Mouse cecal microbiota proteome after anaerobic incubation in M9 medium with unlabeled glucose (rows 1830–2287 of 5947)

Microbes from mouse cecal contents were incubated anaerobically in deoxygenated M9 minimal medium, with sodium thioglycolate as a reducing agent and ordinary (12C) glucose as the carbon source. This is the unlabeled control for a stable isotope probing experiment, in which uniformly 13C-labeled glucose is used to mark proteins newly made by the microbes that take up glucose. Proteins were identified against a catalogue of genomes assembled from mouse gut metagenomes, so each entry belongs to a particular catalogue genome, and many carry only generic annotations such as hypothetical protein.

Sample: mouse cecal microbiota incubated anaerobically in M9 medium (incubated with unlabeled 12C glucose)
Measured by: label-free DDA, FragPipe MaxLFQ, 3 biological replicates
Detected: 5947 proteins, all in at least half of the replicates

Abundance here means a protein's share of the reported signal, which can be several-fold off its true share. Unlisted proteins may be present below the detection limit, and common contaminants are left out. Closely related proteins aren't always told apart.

Rank,Gene or accession,Name,Abundance (ppm)
1830,MGYG000427194_01456,Catabolite control protein A,110
1831,MGYG000336715_00874,"Pyruvate, phosphate dikinase",110
1832,MGYG000429475_00985,Fructosamine deglycase FrlB,110
1833,MGYG000345548_00955,Multiple sugar-binding periplasmic receptor ChvE,110
1834,MGYG000321992_00455,Elongation factor Ts,110
1835,MGYG000341417_02821,hypothetical protein,110
1836,MGYG000324976_02303,hypothetical protein,110
1837,MGYG000368418_00112,NAD-specific glutamate dehydrogenase,110
1838,MGYG000326914_01512,hypothetical protein,110
1839,MGYG000324885_00921,Aspartate--tRNA ligase,110
1840,MGYG000355484_01580,Energy-dependent translational throttle protein EttA,110
1841,MGYG000429450_02576,hypothetical protein,110
1842,MGYG000332189_00184,hypothetical protein,110
1843,MGYG000374903_00527,L-arabinose isomerase,110
1844,MGYG000322062_01995,Cell shape-determining protein MreB,110
1845,MGYG000329698_01001,Glyceraldehyde-3-phosphate dehydrogenase,110
1846,MGYG000412059_00442,Oligopeptide transport ATP-binding protein OppF,110
1847,MGYG000375169_00568,Na(+)-translocating ferredoxin:NAD(+) oxidoreductase complex subunit C,110
1848,MGYG000409315_00585,UDP-3-O-acylglucosamine N-acyltransferase,110
1849,MGYG000325467_00832,Urease subunit beta,110
1850,MGYG000324117_02794,hypothetical protein,110
1851,MGYG000335154_03252,Cysteine synthase,110
1852,MGYG000430283_01172,"Pyruvate, phosphate dikinase",110
1853,MGYG000367011_01984,Phosphoribosylformylglycinamidine cyclo-ligase,110
1854,MGYG000370269_00932,Carboxynorspermidine synthase,110
1855,MGYG000333089_02646,Carbon monoxide dehydrogenase 1,110
1856,MGYG000411502_01285,S-adenosylmethionine synthase,110
1857,MGYG000380443_01897,Methionine--tRNA ligase,110
1858,MGYG000405965_00851,Fructose-bisphosphate aldolase,110
1859,MGYG000360802_02089,Phosphoenolpyruvate carboxykinase (ATP),110
1860,MGYG000322503_03847,50S ribosomal protein L17,110
1861,MGYG000321973_01790,50S ribosomal protein L5,110
1862,MGYG000398459_00635,Elongation factor Tu,110
1863,MGYG000327273_04439,Fructose-bisphosphate aldolase,110
1864,MGYG000324474_02844,Glycogen synthase,110
1865,MGYG000408319_00534,Elongation factor Tu,110
1866,MGYG000405803_00423,hypothetical protein,110
1867,MGYG000370397_02689,Tryptophan synthase alpha chain,110
1868,MGYG000328652_02128,50S ribosomal protein L29,110
1869,MGYG000322486_00694,putative protein,110
1870,MGYG000377968_02358,hypothetical protein,110
1871,MGYG000325044_01014,Urease accessory protein UreE,110
1872,MGYG000374319_00592,hypothetical protein,110
1873,MGYG000322486_02684,"Acyl-CoA dehydrogenase, short-chain specific",110
1874,MGYG000324474_02797,Translation initiation factor IF-1,110
1875,MGYG000372663_00541,hypothetical protein,110
1876,MGYG000403643_01054,Protein translocase subunit SecA,110
1877,MGYG000374090_01267,Oligosaccharides import ATP-binding protein MsmX,110
1878,MGYG000378372_00103,"5,10-methylenetetrahydrofolate reductase",110
1879,MGYG000340136_00855,Phosphate propanoyltransferase,110
1880,MGYG000372918_00025,ATP synthase subunit alpha,110
1881,MGYG000415296_00283,hypothetical protein,110
1882,MGYG000372663_00706,Aspartate ammonia-lyase,110
1883,MGYG000410997_02668,Aspartate-semialdehyde dehydrogenase 2,110
1884,MGYG000326314_00135,Propanediol utilization protein PduB,110
1885,MGYG000377153_01841,Glycine--tRNA ligase,110
1886,MGYG000398251_01018,Chaperone protein ClpB,110
1887,MGYG000365273_02283,hypothetical protein,110
1888,MGYG000388047_00318,Glucose-1-phosphate adenylyltransferase,110
1889,MGYG000365628_00744,Cysteine synthase,110
1890,MGYG000330219_02843,50S ribosomal protein L21,110
1891,MGYG000327499_01801,hypothetical protein,110
1892,MGYG000377274_00701,Phosphoribosylamine--glycine ligase,110
1893,MGYG000372663_00480,Outer membrane efflux protein BepC,110
1894,MGYG000374547_00285,Glyceraldehyde-3-phosphate dehydrogenase A,110
1895,MGYG000327520_01963,hypothetical protein,110
1896,MGYG000332229_01023,hypothetical protein,110
1897,MGYG000409131_02537,30S ribosomal protein S3,110
1898,MGYG000371879_02244,Pyrophosphate--fructose 6-phosphate 1-phosphotransferase,110
1899,MGYG000336701_01062,UDP-glucose 4-epimerase,110
1900,MGYG000384094_00741,4-hydroxy-2-oxovalerate aldolase,110
1901,MGYG000323448_02452,Metal-pseudopaline receptor CntO,110
1902,MGYG000392891_00135,hypothetical protein,110
1903,MGYG000391627_01201,Glucose-1-phosphate adenylyltransferase,110
1904,MGYG000389728_02695,50S ribosomal protein L4,110
1905,MGYG000322185_00487,30S ribosomal protein S19,110
1906,MGYG000368552_01256,Acryloyl-CoA reductase electron transfer subunit gamma,110
1907,MGYG000413721_00524,3-hydroxybutyryl-CoA dehydrogenase,110
1908,MGYG000327524_01908,50S ribosomal protein L18,110
1909,MGYG000411869_00424,Cystathionine beta-lyase PatB,110
1910,MGYG000393743_01910,Pantothenate synthetase,110
1911,MGYG000401929_00274,hypothetical protein,110
1912,MGYG000373305_02268,hypothetical protein,110
1913,MGYG000362887_01000,hypothetical protein,110
1914,MGYG000382117_00499,"Pyruvate, phosphate dikinase",100
1915,MGYG000338730_01398,Elongation factor Tu,100
1916,MGYG000374158_03037,Acetate kinase,100
1917,MGYG000339004_00866,Uridylate kinase,100
1918,MGYG000365571_00213,50S ribosomal protein L10,100
1919,MGYG000376713_00523,Putative aminotransferase/MSMEI_6121,100
1920,MGYG000336701_01453,Vegetative protein 296,100
1921,MGYG000321916_01450,Elongation factor G,100
1922,MGYG000352374_00147,Glutamate synthase,100
1923,MGYG000373476_03273,Ribose-5-phosphate isomerase B,100
1924,MGYG000343033_00540,Glutamate synthase,100
1925,MGYG000348583_01656,50S ribosomal protein L11,100
1926,MGYG000349813_00380,hypothetical protein,100
1927,MGYG000347280_00158,DNA-binding protein HU,100
1928,MGYG000354888_02272,hypothetical protein,100
1929,MGYG000353438_00122,Argininosuccinate synthase,100
1930,MGYG000371291_01497,Translation initiation factor IF-3,100
1931,MGYG000382670_00011,UDP-glucose 4-epimerase,100
1932,MGYG000350310_02454,hypothetical protein,100
1933,MGYG000346396_00970,hypothetical protein,100
1934,MGYG000379815_01197,Outer membrane protein 40,100
1935,MGYG000322278_01016,ATP synthase subunit alpha,100
1936,MGYG000409372_02319,hypothetical protein,100
1937,MGYG000365571_01909,30S ribosomal protein S8,100
1938,MGYG000337698_03066,hypothetical protein,100
1939,MGYG000325475_01972,Ribose-phosphate pyrophosphokinase,100
1940,MGYG000323150_00313,hypothetical protein,100
1941,MGYG000325322_01189,Chaperone protein HtpG,100
1942,MGYG000327265_01225,Putative metal chaperone YciC,100
1943,MGYG000430095_01065,Xylulose kinase,100
1944,MGYG000324204_02114,DNA-directed RNA polymerase subunit beta',100
1945,MGYG000335331_00212,DNA-binding protein HU,100
1946,MGYG000328957_00733,hypothetical protein,100
1947,MGYG000324572_02139,Negative regulator of genetic competence ClpC/MecB,100
1948,MGYG000414185_00865,DNA-directed RNA polymerase subunit beta,100
1949,MGYG000412059_00058,Uridylate kinase,100
1950,MGYG000375241_01118,"2,3-bisphosphoglycerate-independent phosphoglycerate mutase",100
1951,MGYG000325598_01798,30S ribosomal protein S15,100
1952,MGYG000324500_01099,Glucose-6-phosphate isomerase,100
1953,MGYG000423178_00210,Phosphoglycerate kinase,100
1954,MGYG000331646_02050,hypothetical protein,100
1955,MGYG000321977_01011,Polyribonucleotide nucleotidyltransferase,100
1956,MGYG000346396_01821,UDP-3-O-acyl-N-acetylglucosamine deacetylase,100
1957,MGYG000370837_01299,Oligopeptide-binding protein OppA,100
1958,MGYG000343033_00804,hypothetical protein,100
1959,MGYG000331285_01630,Glycerol dehydratase large subunit,100
1960,MGYG000330309_02000,HTH-type transcriptional repressor PurR,100
1961,MGYG000370397_02255,D-alanine--D-alanine ligase A,100
1962,MGYG000342946_01587,Propionyl-CoA:succinate CoA transferase,100
1963,MGYG000392222_03276,50S ribosomal protein L3,100
1964,MGYG000348031_02284,"Pyruvate, phosphate dikinase",100
1965,MGYG000327204_01477,"Elongation factor Ts, mitochondrial",100
1966,MGYG000356506_01606,50S ribosomal protein L2,100
1967,MGYG000369737_00539,Glycogen synthase,100
1968,MGYG000432131_01402,Serine hydroxymethyltransferase,100
1969,MGYG000322763_02189,sn-glycerol-3-phosphate import ATP-binding protein UgpC,100
1970,MGYG000380030_00190,Glutamine-binding periplasmic protein,100
1971,MGYG000370387_00208,"ATP synthase subunit beta, sodium ion specific",100
1972,MGYG000323330_00965,Glyceraldehyde-3-phosphate dehydrogenase,100
1973,MGYG000430327_01297,hypothetical protein,100
1974,MGYG000322727_01352,30S ribosomal protein S10,100
1975,MGYG000406863_01771,3-hydroxybutyryl-CoA dehydrogenase,100
1976,MGYG000394011_01469,Pyruvate:ferredoxin oxidoreductase,100
1977,MGYG000337415_03128,"Pyruvate, phosphate dikinase",100
1978,MGYG000333778_00170,hypothetical protein,100
1979,MGYG000321856_01691,Inosose isomerase,100
1980,MGYG000323309_01545,Aldehyde-alcohol dehydrogenase,100
1981,MGYG000324184_00579,Membrane-bound lytic murein transglycosylase F,100
1982,MGYG000417449_02591,Triosephosphate isomerase,100
1983,MGYG000321802_01477,Phosphoenolpyruvate carboxykinase (ATP),100
1984,MGYG000331070_01494,Ribosome-recycling factor,100
1985,MGYG000394828_00693,Glucose-6-phosphate isomerase,100
1986,MGYG000322902_02173,6-phosphogluconolactonase,100
1987,MGYG000336243_01720,hypothetical protein,100
1988,MGYG000334220_01353,Methionine aminopeptidase 1,100
1989,MGYG000346396_01296,Chaperone protein DnaJ,100
1990,MGYG000384603_00532,Carbamoyl-phosphate synthase large chain,100
1991,MGYG000325442_02665,,100
1992,MGYG000342959_01606,ATP synthase subunit beta,100
1993,MGYG000339529_01585,hypothetical protein,100
1994,MGYG000330243_00968,Cell division protein FtsZ,100
1995,MGYG000333347_00638,Methionine synthase,100
1996,MGYG000396245_02157,30S ribosomal protein S16,100
1997,MGYG000328245_00790,TonB-dependent receptor P26,100
1998,MGYG000406675_02037,Glyceraldehyde-3-phosphate dehydrogenase,100
1999,MGYG000373447_01301,Acetyl-CoA acetyltransferase,100
2000,MGYG000410712_02456,Polyribonucleotide nucleotidyltransferase,100
2001,MGYG000431434_01149,hypothetical protein,100
2002,MGYG000381054_02473,hypothetical protein,100
2003,MGYG000326224_00527,50S ribosomal protein L5,100
2004,MGYG000359493_00028,30S ribosomal protein S10,100
2005,MGYG000411739_01823,Heme response regulator HssR,100
2006,MGYG000346396_01509,ATP-dependent DNA helicase RecQ,100
2007,MGYG000323533_00530,hypothetical protein,100
2008,MGYG000350310_00770,Aspartate 1-decarboxylase,100
2009,MGYG000328095_02213,ATP-dependent Clp protease ATP-binding subunit ClpC,100
2010,MGYG000345701_02218,Phosphoenolpyruvate carboxykinase (ATP),100
2011,MGYG000325519_03341,50S ribosomal protein L15,100
2012,MGYG000321866_00739,Elongation factor G,100
2013,MGYG000329717_00169,Outer membrane porin C,100
2014,MGYG000326433_04776,hypothetical protein,100
2015,MGYG000323209_03350,Major outer membrane prolipoprotein Lpp,100
2016,MGYG000365986_00703,30S ribosomal protein S9,100
2017,MGYG000402623_02310,Oxalyl-CoA decarboxylase,100
2018,MGYG000351416_00528,Heme response regulator HssR,100
2019,MGYG000351819_01610,Phosphoglucomutase,100
2020,MGYG000392553_01651,50S ribosomal protein L19,100
2021,MGYG000324579_02260,hypothetical protein,100
2022,MGYG000372117_01058,Glyceraldehyde-3-phosphate dehydrogenase A,100
2023,MGYG000346396_02909,hypothetical protein,100
2024,MGYG000364432_01570,hypothetical protein,100
2025,MGYG000341379_01278,Mannose-6-phosphate isomerase ManA,99
2026,MGYG000326346_00815,Threonine--tRNA ligase 2,99
2027,MGYG000323448_01181,putative glycine dehydrogenase (decarboxylating) subunit 1,99
2028,MGYG000321838_03073,Ketol-acid reductoisomerase (NADP(+)),99
2029,MGYG000386465_02883,Aldehyde-alcohol dehydrogenase,99
2030,MGYG000346396_02999,Putative peroxiredoxin bcp,99
2031,MGYG000323049_02183,50S ribosomal protein L13,99
2032,MGYG000325340_00145,hypothetical protein,99
2033,MGYG000384603_01675,GTP cyclohydrolase 1 type 2,99
2034,MGYG000369289_01225,hypothetical protein,99
2035,MGYG000400022_03085,4-hydroxy-tetrahydrodipicolinate reductase,99
2036,MGYG000392914_04619,hypothetical protein,99
2037,MGYG000324226_01298,hypothetical protein,99
2038,MGYG000325666_02071,Phosphoserine aminotransferase,99
2039,MGYG000331201_01108,hypothetical protein,99
2040,MGYG000322024_01251,30S ribosomal protein S2,99
2041,MGYG000324300_00901,50S ribosomal protein L14,99
2042,MGYG000361936_00545,Glycosyl hydrolase family 109 protein 1,99
2043,MGYG000380121_00637,Calcium-transporting ATPase 1,99
2044,MGYG000363073_00519,Dihydroanticapsin 7-dehydrogenase,98
2045,MGYG000328454_00718,Uronate isomerase,98
2046,MGYG000328086_00642,Glyceraldehyde-3-phosphate dehydrogenase A,98
2047,MGYG000327204_01596,hypothetical protein,98
2048,MGYG000410220_00840,hypothetical protein,98
2049,MGYG000378807_01023,Glyceraldehyde-3-phosphate dehydrogenase,98
2050,MGYG000394014_00039,Ribosome-binding factor A,98
2051,MGYG000343690_01621,Enolase,98
2052,MGYG000325380_00136,3-hydroxybutyryl-CoA dehydrogenase,98
2053,MGYG000427327_00179,Histidinol dehydrogenase,98
2054,MGYG000431989_02217,hypothetical protein,98
2055,MGYG000360411_00705,Adenine phosphoribosyltransferase,98
2056,MGYG000422518_00550,Pyrophosphate--fructose 6-phosphate 1-phosphotransferase,98
2057,MGYG000348432_01004,Tol-Pal system protein TolQ,97
2058,MGYG000321952_04121,hypothetical protein,97
2059,MGYG000434449_01898,PTS system lactose-specific EIIA component,97
2060,MGYG000322137_00529,DNA-directed RNA polymerase subunit beta',97
2061,MGYG000330780_00569,hypothetical protein,97
2062,MGYG000410441_00690,60 kDa chaperonin,97
2063,MGYG000337422_01443,30S ribosomal protein S21,97
2064,MGYG000418984_02569,Glycogen synthase,97
2065,MGYG000322081_01896,Chaperone protein HtpG,97
2066,MGYG000400066_01628,hypothetical protein,97
2067,MGYG000323233_00824,Cell shape-determining protein Mbl,97
2068,MGYG000353106_00879,Fructose-bisphosphate aldolase,97
2069,MGYG000374439_01906,NADP-specific glutamate dehydrogenase,97
2070,MGYG000326044_00306,Elongation factor G,97
2071,MGYG000368006_00935,hypothetical protein,97
2072,MGYG000369150_02649,Aldehyde-alcohol dehydrogenase,96
2073,MGYG000322128_00468,50S ribosomal protein L7/L12,96
2074,MGYG000326195_03250,hypothetical protein,96
2075,MGYG000407876_01949,hypothetical protein,96
2076,MGYG000326574_02099,Formate-dependent phosphoribosylglycinamide formyltransferase,96
2077,MGYG000417618_01440,Pyruvate:ferredoxin oxidoreductase,96
2078,MGYG000323209_00796,Outer membrane protein A,96
2079,MGYG000390823_00530,hypothetical protein,96
2080,MGYG000379898_00187,N-acetylglucosamine-6-phosphate deacetylase,96
2081,MGYG000404911_02361,Triosephosphate isomerase,96
2082,MGYG000354481_01517,Caffeyl-CoA reductase-Etf complex subunit CarE,96
2083,MGYG000403643_01785,hypothetical protein,96
2084,MGYG000331107_02096,hypothetical protein,96
2085,MGYG000325351_02185,Protein RecA,96
2086,MGYG000331929_00807,50S ribosomal protein L4,96
2087,MGYG000371365_00756,Outer membrane protein 40,96
2088,MGYG000323043_01088,50S ribosomal protein L19,96
2089,MGYG000325346_00071,hypothetical protein,96
2090,Cyp2c55,Cytochrome P450 2C55,95
2091,MGYG000407455_01661,Histidinol dehydrogenase,95
2092,MGYG000348054_02100,RNA polymerase sigma factor SigA,95
2093,MGYG000326103_01921,"Pyruvate, phosphate dikinase",95
2094,MGYG000362887_01128,S-ribosylhomocysteine lyase,95
2095,MGYG000385947_00651,putative protein,95
2096,MGYG000376214_00424,30S ribosomal protein S13,95
2097,MGYG000368109_00184,30S ribosomal protein S8,95
2098,MGYG000334182_01215,hypothetical protein,95
2099,MGYG000322089_02190,Phosphoribosylaminoimidazole-succinocarboxamide synthase,95
2100,MGYG000411298_01728,hypothetical protein,95
2101,MGYG000323299_01960,50S ribosomal protein L13,95
2102,MGYG000325604_02111,Enolase,95
2103,MGYG000323842_02018,hypothetical protein,95
2104,MGYG000363479_00994,butyrate kinase,95
2105,MGYG000322189_01660,50S ribosomal protein L1,95
2106,MGYG000331419_00909,Propionyl-CoA carboxylase beta chain,95
2107,MGYG000390475_02624,"6,7-dimethyl-8-ribityllumazine synthase",94
2108,MGYG000342946_01601,N-acetylhexosamine 1-kinase,94
2109,MGYG000325432_01822,O-acetylserine sulfhydrylase,94
2110,MGYG000324776_01911,Propionyl-CoA carboxylase beta chain,94
2111,MGYG000331866_00722,Alginate biosynthesis protein AlgA,94
2112,MGYG000323669_00625,50S ribosomal protein L2,94
2113,MGYG000408749_01855,hypothetical protein,94
2114,MGYG000411373_00650,hypothetical protein,94
2115,MGYG000407349_00652,ATP phosphoribosyltransferase regulatory subunit,94
2116,MGYG000323533_00197,hypothetical protein,94
2117,MGYG000334054_01796,hypothetical protein,94
2118,MGYG000327014_00963,50S ribosomal protein L1,94
2119,MGYG000380958_03233,Protein QmcA,94
2120,MGYG000325598_01288,8-amino-7-oxononanoate synthase,94
2121,MGYG000323575_00682,hypothetical protein,94
2122,MGYG000373049_00567,Pyruvate:ferredoxin oxidoreductase,94
2123,MGYG000325322_01181,3-oxoacyl-[acyl-carrier-protein] reductase FabG,94
2124,MGYG000397450_01515,Acetate kinase,94
2125,MGYG000410611_00282,Polyphosphate:AMP phosphotransferase,94
2126,MGYG000391191_00118,"Dihydroorotate dehydrogenase B (NAD(+)), electron transfer subunit",94
2127,MGYG000355589_02471,hypothetical protein,94
2128,MGYG000322627_01236,Ethylmalonyl-CoA/methylmalonyl-CoA epimerase,94
2129,MGYG000329240_00447,30S ribosomal protein S1,94
2130,MGYG000324852_01369,Polyphosphate:AMP phosphotransferase,93
2131,MGYG000433822_02549,Cold shock protein CspC,93
2132,MGYG000367911_00857,ATP-dependent Clp protease ATP-binding subunit ClpC,93
2133,MGYG000326196_03394,Elongation factor Tu,93
2134,MGYG000337978_00496,hypothetical protein,93
2135,MGYG000411171_01046,hypothetical protein,93
2136,MGYG000328504_01086,Proline--tRNA ligase,93
2137,MGYG000428113_02359,hypothetical protein,93
2138,MGYG000397708_01841,hypothetical protein,93
2139,MGYG000322357_02297,30S ribosomal protein S11,93
2140,MGYG000322062_02216,"Acyl-CoA dehydrogenase, short-chain specific",93
2141,MGYG000323448_03401,Leukotoxin export ATP-binding protein LtxB,93
2142,MGYG000353272_00072,"NAD(P)H-quinone oxidoreductase subunit K, chloroplastic",93
2143,MGYG000407301_01744,50S ribosomal protein L23,93
2144,MGYG000325182_00555,hypothetical protein,93
2145,MGYG000355100_00640,hypothetical protein,93
2146,MGYG000359782_00802,Acetyl-CoA acetyltransferase,93
2147,MGYG000407876_00444,PTS system mannose-specific EIIAB component,93
2148,MGYG000346273_01717,30S ribosomal protein S1,93
2149,MGYG000325108_00293,Serine--tRNA ligase,93
2150,MGYG000334220_00021,Histidine biosynthesis bifunctional protein HisB,93
2151,MGYG000386492_04628,hypothetical protein,93
2152,MGYG000417692_02195,30S ribosomal protein S1,93
2153,MGYG000400066_01148,Apulose-4-phosphate transketolase subunit B,93
2154,MGYG000381763_03092,Caffeyl-CoA reductase-Etf complex subunit CarD,92
2155,MGYG000367011_00605,KHG/KDPG aldolase,92
2156,MGYG000337978_00302,TonB-dependent receptor P3,92
2157,MGYG000330875_00236,Calcium-transporting ATPase,92
2158,MGYG000323099_01723,Fumarate reductase flavoprotein subunit,92
2159,MGYG000409073_00090,Indole-3-glycerol phosphate synthase,92
2160,MGYG000408546_01949,hypothetical protein,92
2161,MGYG000391305_02682,Amylosucrase,92
2162,MGYG000327204_00204,hypothetical protein,92
2163,MGYG000325310_00964,ATP-dependent 6-phosphofructokinase 1,92
2164,MGYG000321992_02589,30S ribosomal protein S8,92
2165,MGYG000359686_00890,hypothetical protein,92
2166,MGYG000324818_01035,Plipastatin synthase subunit A,92
2167,MGYG000355787_02068,Glyceraldehyde-3-phosphate dehydrogenase,92
2168,MGYG000406663_01090,Pyruvate:ferredoxin oxidoreductase,92
2169,MGYG000401679_00550,Glutamine synthetase,92
2170,MGYG000329214_01177,NAD-dependent malic enzyme,92
2171,MGYG000322122_01854,ATP synthase subunit beta,91
2172,MGYG000331354_01591,hypothetical protein,91
2173,MGYG000425193_00420,Glycogen synthase,91
2174,MGYG000330546_00578,30S ribosomal protein S1,91
2175,MGYG000344104_00083,50S ribosomal protein L3,91
2176,MGYG000408822_01335,Propionyl-CoA carboxylase beta chain,91
2177,MGYG000376305_01148,hypothetical protein,91
2178,MGYG000427327_01341,hypothetical protein,91
2179,MGYG000389159_00509,hypothetical protein,91
2180,MGYG000325163_01861,hypothetical protein,91
2181,MGYG000322128_02414,Oligosaccharides import ATP-binding protein MsmX,91
2182,MGYG000344154_02229,Carboxynorspermidine synthase,91
2183,MGYG000383919_01657,Alkyl hydroperoxide reductase C,91
2184,MGYG000328021_01426,putative glycine dehydrogenase (decarboxylating) subunit 2,91
2185,MGYG000346550_03582,Glycine--tRNA ligase,91
2186,MGYG000345220_01919,3-oxoacyl-[acyl-carrier-protein] reductase FabG,91
2187,MGYG000339028_00923,3-isopropylmalate dehydratase small subunit,91
2188,MGYG000321985_05601,hypothetical protein,91
2189,MGYG000325290_01589,KHG/KDPG aldolase,91
2190,MGYG000390736_00030,Oligosaccharides import ATP-binding protein MsmX,91
2191,MGYG000390872_01507,"Cadmium, zinc and cobalt-transporting ATPase",91
2192,MGYG000380300_01024,30S ribosomal protein S10,91
2193,MGYG000321779_00092,30S ribosomal protein S5,91
2194,MGYG000367548_00977,hypothetical protein,91
2195,MGYG000396867_01287,3-oxoacyl-[acyl-carrier-protein] synthase 2,91
2196,MGYG000324603_04094,Glucose-6-phosphate isomerase,91
2197,MGYG000391631_01258,30S ribosomal protein S1,91
2198,MGYG000336953_00555,30S ribosomal protein S4,91
2199,MGYG000380719_02137,Homoserine dehydrogenase,91
2200,MGYG000325706_01394,Phosphoribosylformylglycinamidine synthase,91
2201,MGYG000354244_00822,hypothetical protein,91
2202,MGYG000347395_01986,Transcriptional regulatory protein CssR,91
2203,MGYG000429683_01168,hypothetical protein,90
2204,MGYG000327334_02093,Chaperone protein DnaJ,90
2205,MGYG000325380_02112,Reverse rubrerythrin-1,90
2206,MGYG000331633_01367,50S ribosomal protein L11,90
2207,MGYG000327524_01906,30S ribosomal protein S8,90
2208,MGYG000409028_00547,Bifunctional aspartokinase/homoserine dehydrogenase 1,90
2209,MGYG000324412_01677,hypothetical protein,90
2210,MGYG000378296_02371,Adaptive-response sensory-kinase SasA,90
2211,MGYG000408025_02393,hypothetical protein,90
2212,MGYG000346058_00701,50S ribosomal protein L2,90
2213,MGYG000370551_00522,Corrinoid/iron-sulfur protein large subunit,90
2214,MGYG000333347_00204,Undecaprenyl-phosphate 4-deoxy-4-formamido-L-arabinose transferase,89
2215,MGYG000386231_01613,hypothetical protein,89
2216,MGYG000410060_01730,Phosphoenolpyruvate carboxykinase (ATP),89
2217,MGYG000342671_01035,Cysteine desulfurase IscS,89
2218,MGYG000361261_00516,hypothetical protein,89
2219,MGYG000337508_01081,Protein FixA,89
2220,MGYG000372841_00081,3-alpha-hydroxycholanate dehydrogenase (NADP(+)),89
2221,MGYG000370397_01793,NADP-dependent 7-alpha-hydroxysteroid dehydrogenase,89
2222,MGYG000326123_01639,hypothetical protein,89
2223,MGYG000429683_01437,Apulose-4-phosphate transketolase subunit B,89
2224,MGYG000341461_03036,50S ribosomal protein L19,89
2225,MGYG000325341_01256,50S ribosomal protein L14,89
2226,MGYG000359514_01214,Chaperone protein DnaK,89
2227,MGYG000398157_01750,Elongation factor Tu,89
2228,MGYG000363479_00721,50S ribosomal protein L7/L12,89
2229,MGYG000410403_03023,Butyryl-CoA:acetate CoA-transferase,89
2230,MGYG000362393_00178,5'-methylthioadenosine/S-adenosylhomocysteine nucleosidase,89
2231,MGYG000328849_00076,Caffeyl-CoA reductase-Etf complex subunit CarE,88
2232,MGYG000321923_02960,Elongation factor Tu,88
2233,MGYG000388873_01595,60 kDa chaperonin,88
2234,MGYG000323031_01329,60 kDa chaperonin,88
2235,MGYG000331070_00195,Bifunctional PGK/TIM,88
2236,MGYG000358598_00913,hypothetical protein,88
2237,MGYG000352627_01834,Acryloyl-CoA reductase electron transfer subunit gamma,88
2238,MGYG000324511_00933,Phosphoglycerate kinase,88
2239,MGYG000433784_01011,Elongation factor Tu,88
2240,MGYG000323300_00653,O-acetyl-L-homoserine sulfhydrylase,88
2241,Hba-a1,Alpha globin 1,88
2242,MGYG000372841_01364,Foldase protein PrsA,88
2243,MGYG000340800_00083,hypothetical protein,88
2244,MGYG000362887_00847,Aspartate/prephenate aminotransferase,88
2245,MGYG000324878_00571,Flagellin,88
2246,MGYG000329373_00816,Ketol-acid reductoisomerase (NADP(+)),88
2247,MGYG000355970_01428,Phosphoribosylformylglycinamidine synthase,88
2248,MGYG000345874_00247,50S ribosomal protein L17,88
2249,MGYG000344454_00591,Phosphoglycerate kinase,88
2250,MGYG000409073_01026,Acetolactate synthase small subunit,88
2251,MGYG000322627_01860,50S ribosomal protein L13,87
2252,MGYG000391539_00553,Phosphoserine aminotransferase,87
2253,MGYG000422518_02214,Caffeyl-CoA reductase-Etf complex subunit CarE,87
2254,MGYG000327916_02087,Elongation factor Tu,87
2255,MGYG000326946_00753,hypothetical protein,87
2256,MGYG000404978_01908,Propionyl-CoA carboxylase beta chain,87
2257,MGYG000329401_00356,putative protein,87
2258,MGYG000321732_03129,30S ribosomal protein S5,87
2259,MGYG000322831_01955,hypothetical protein,87
2260,MGYG000321974_00041,Phosphoenolpyruvate carboxykinase (ATP),87
2261,MGYG000370753_01146,Anaerobic glycerol-3-phosphate dehydrogenase subunit B,87
2262,MGYG000325028_01595,hypothetical protein,87
2263,MGYG000324330_02017,O-acetyl-L-homoserine sulfhydrylase,87
2264,MGYG000328329_00027,"Acyl-CoA dehydrogenase, short-chain specific",87
2265,MGYG000325108_01433,O-acetyl-L-homoserine sulfhydrylase,87
2266,MGYG000398499_01709,Catalase,87
2267,MGYG000353639_01777,Trigger factor,87
2268,MGYG000352022_01445,hypothetical protein,87
2269,MGYG000348242_02059,50S ribosomal protein L29,87
2270,MGYG000328851_01854,ATP-dependent 6-phosphofructokinase isozyme 1,87
2271,MGYG000325442_01874,Branched-chain-amino-acid aminotransferase,87
2272,MGYG000342946_01224,Protease 4,87
2273,MGYG000321873_03733,Tryptophan synthase beta chain,86
2274,MGYG000334941_00614,hypothetical protein,86
2275,MGYG000349595_01636,hypothetical protein,86
2276,MGYG000321951_02627,30S ribosomal protein S15,86
2277,MGYG000322902_01303,CheY-P phosphatase CheC,86
2278,MGYG000324109_00957,Short-chain-enoyl-CoA hydratase,86
2279,MGYG000389316_03493,Amylosucrase,86
2280,MGYG000382792_01267,Asparagine--tRNA ligase,86
2281,MGYG000395290_01775,Corrinoid/iron-sulfur protein large subunit,86
2282,MGYG000432945_01206,hypothetical protein,86
2283,MGYG000333347_00066,Urease accessory protein UreG,86
2284,MGYG000325582_01776,hypothetical protein,86
2285,MGYG000363484_00775,Ribulose-phosphate 3-epimerase,86
2286,MGYG000337698_01304,Chaperone protein HtpG,86
2287,MGYG000322201_00414,Formate acetyltransferase,86